## Gallus gallus Mitochondrial ribosomal protein L4 (A0A3Q2UHD3)

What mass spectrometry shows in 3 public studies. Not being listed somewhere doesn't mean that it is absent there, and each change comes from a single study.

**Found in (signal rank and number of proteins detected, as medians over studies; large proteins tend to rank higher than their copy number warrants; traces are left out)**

  chondrogenic micromass culture	no. 1300 of 5900 (1 study)
  midbrain	no. 1900 of 5800 (1 study)

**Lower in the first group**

  day 15 vs day 1 of chondrogenic culture, in chondrogenic micromass cultures from chicken embryonic limb bud chondroprogenitor cells: 2.1× (n=3)

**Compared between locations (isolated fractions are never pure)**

  migrasomes (trypsin) vs cell body, in Gallus gallus embryo cells: 2× higher (n=2)